**Peptidase M20 dimerisation domain-containing protein (CHLRE_12g508500v5) in Chlamydomonas reinhardtii**

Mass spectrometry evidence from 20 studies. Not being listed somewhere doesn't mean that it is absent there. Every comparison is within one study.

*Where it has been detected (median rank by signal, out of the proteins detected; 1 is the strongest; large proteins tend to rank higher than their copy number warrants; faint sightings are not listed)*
• cultured cells; #870 of 2600 (17 studies, middle half 690 to 1100)

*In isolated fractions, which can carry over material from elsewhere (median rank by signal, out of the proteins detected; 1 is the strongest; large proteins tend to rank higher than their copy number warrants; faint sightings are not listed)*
• cultured cells, lipid droplets; #95 of 390 (1 study)
• cultured cells, membranes; #310 of 1800 (1 study)
• thylakoids, BN-PAGE gel region; #220 of 820 (1 study)
• cultured cells, thylakoids; #510 of 2200 (1 study)

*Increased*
• very low CO2 (24 h) vs high CO2, in wild type — Chlamydomonas reinhardtii CC-4349 cells grown photoautotrophically — 1.8x (n=6)
• very low CO2 (24 h) vs high CO2, in CP12 deletion mutant — Chlamydomonas reinhardtii CC-4349 cells grown photoautotrophically — 1.7x (n=6)